Phospholipids and free fatty acids of mouse liver after repeated olive oil vehicle injections [1-202 of 405]

These livers come from male mice that were vehicle controls in a carbon tetrachloride hepatitis study. The mice received intraperitoneal olive oil three times a week for four weeks and were killed 24 hours after the last injection. Lipids were extracted with methyl tert-butyl ether and measured by targeted reversed-phase LC-MS in negative ion mode, which detects free fatty acids and the glycerophospholipid classes.

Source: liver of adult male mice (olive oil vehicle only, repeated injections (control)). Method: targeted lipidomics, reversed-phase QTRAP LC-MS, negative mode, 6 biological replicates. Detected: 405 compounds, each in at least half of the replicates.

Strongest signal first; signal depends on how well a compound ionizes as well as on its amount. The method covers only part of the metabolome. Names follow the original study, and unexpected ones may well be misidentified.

rank	compound
1	FA 18:2
2	FA 16:0
3	FA 18:1
4	FA 18:0
5	FA 20:4
6	PE 18:0/20:4
7	PC 16:0/18:2
8	PE 16:0/18:2
9	FA 22:6
10	FA 16:1
11	PE 18:0/18:2
12	FA 18:3
13	PC 16:0/18:1
14	PI 18:0_20:4
15	PE 16:0/20:4
16	PC 18:0/18:2
17	PC 16:0/16:0
18	PE 18:1/18:2
19	LPE 18:0
20	PC 16:0/20:4
21	PE 16:0/22:6
22	PG 18:2_16:1
23	FA 22:5
24	FA 20:5
25	LPE 16:0
26	PC 18:0/20:4
27	PS 18:0_18:1
28	PE 18:0/22:6
29	PE 18:1/20:4
30	PC 16:0/22:6
31	LPC 16:0
32	FA 20:1
33	PC 18:2_18:2
34	PC 18:1/18:2
35	FA 24:0
36	PE 18:2/18:2
37	FA 14:0
38	PC 18:0/18:1
39	PE 18:0/20:3
40	FA 20:3
41	PE 16:0/18:1
42	LPC 18:2
43	FA 20:2
44	FA 22:4
45	LPC 18:0
46	PG 16:0_18:1
47	FA 20:0
48	PC 18:2_16:1
49	PS 20:0_18:2
50	FA 16:2
51	PC 16:0/20:3
52	PC 18:0/22:6
53	PE 18:0/18:1
54	PE P-16:0/20:4
55	PI 18:0_20:3
56	PC 16:0/18:3
57	FA 24:1
58	PS 18:0_20:4
59	PE P-18:0/20:4
60	PI 16:0_20:4
61	PE 18:1/22:6
62	PC 18:0/20:3
63	PE 16:0/20:3
64	PE 16:0/22:5
65	PC 18:2_20:4
66	PE O-18:0/18:2
67	PC 18:1_20:4
68	PI 16:0_18:2
69	PI 18:0_18:2
70	PE 18:0/22:5
71	LPE 18:1
72	PE O-18:0/20:4
73	PC 18:0/18:0
74	PE 18:2/16:1
75	PC 16:1/18:2
76	PE 18:0/22:4
77	PI 16:0_18:3
78	PC 16:0/16:1
79	LPE 18:2
80	PI 18:0_20:0
81	PC 18:1/18:1
82	PE 16:0/18:3
83	PS 18:2_16:1
84	PS 18:0_18:2
85	PE 18:2/20:4
86	PG 16:0_18:2
87	PE 18:0/20:5
88	PE P-16:0/22:4
89	LPI 18:0
90	LPE 20:4
91	PC 14:0/18:1
92	PC 16:0/18:0
93	PE 18:1/18:1
94	PS 18:0_16:1
95	PS 18:0_22:6
96	PC 16:0/22:5
97	PE P-18:0/18:2
98	PG 18:0_18:2
99	PG 18:1/16:1
100	PE 18:1/20:3
101	PI 18:1_20:4
102	PA 18:0_20:4
103	PE P-18:0/22:4
104	PI 18:0_18:0
105	LPC 18:1
106	PC 16:1/18:1
107	PG 16:0_20:2
108	PA 20:0/20:4
109	PC 18:1_22:6
110	PS 18:2_18:2
111	PE P-16:0/18:2
112	PE 18:0/18:3
113	PA 18:2/18:2
114	PC 14:0/18:2
115	LPC 20:4
116	PE P-18:1/20:4
117	PS 20:0_20:4
118	PE P-16:0/18:1
119	PI 18:1/18:2
120	PI 18:2_16:1
121	PE 18:0/18:0
122	PC 18:2_22:6
123	PE P-16:0/22:5
124	PE 16:0/16:1
125	PC 16:0/20:5
126	PG 16:0_20:4
127	PS 18:0_20:0
128	PG 18:2_18:2
129	PE 16:0/22:4
130	PC 18:2_18:3
131	LPI 18:1
132	PC 18:0/22:5
133	PE 16:0/20:2
134	PC 18:0/18:3
135	PE P-18:1/18:2
136	PI 18:1_16:1
137	PE P-18:0/22:6
138	PC 18:1/20:3
139	PC 16:0/20:1
140	PE 16:0/20:1
141	PG 18:0_18:1
142	PG 14:0_18:2
143	PE P-18:0/22:5
144	PG 20:0_18:2
145	PE 18:1/22:5
146	PE 16:0/20:5
147	PG 18:1_18:1
148	PE 18:0/20:1
149	PE P-16:0/22:6
150	PE P-18:0/18:1
151	PS 16:0_20:4
152	PC 16:0/20:2
153	PI 16:0_18:0
154	PI 20:0_18:1
155	PG 18:1_18:2
156	PS 16:0_18:0
157	PI 20:0_20:4
158	PE 18:1/18:3
159	PC 20:0_20:4
160	PE 18:0/20:2
161	PE 18:2/22:6
162	PC 18:0/20:2
163	PI 20:0_18:2
164	PE P-16:0/20:3
165	PI 16:0_20:3
166	PC 18:1/16:1
167	PE O-18:0/22:6
168	PA 20:0/18:2
169	PA 18:0/22:4
170	PE 18:2/20:1
171	PS 18:0_20:3
172	PE O-18:0/18:1
173	PE P-18:1/22:4
174	PE P-18:0/20:3
175	PA 18:0_18:2
176	PS 20:0_22:6
177	PC 16:0/22:4
178	PE 18:2/18:3
179	PC 18:1/18:3
180	PC 18:0/22:4
181	PC 16:0/14:0
182	PG 16:0_20:1
183	PA 20:0/22:4
184	PA 18:0_18:1
185	PS 16:0_22:6
186	PE O-16:0/20:4
187	PS 18:0_20:1
188	PE 18:1/20:1
189	PI 18:0_22:6
190	PE 16:0/16:0
191	PS 18:2_20:4
192	PE O-16:0/22:4
193	LPE 20:0
194	PC 18:2_20:3
195	PE O-16:0/18:2
196	PI 16:0_18:1
197	PA 16:0_16:0
198	PE O-18:0/22:4
199	PC 18:0/16:1
200	PS 18:0_22:5
201	PC 18:0/20:5
202	PE 18:0/16:0

Free linoleic, palmitic and oleic acids lead the list, followed by free stearic and arachidonic acids and then arachidonate-rich PE 18:0/20:4 and linoleate-containing PC 16:0/18:2 and PE 16:0/18:2. Lipases can release free fatty acids during tissue handling, so their levels may be higher than in the living liver.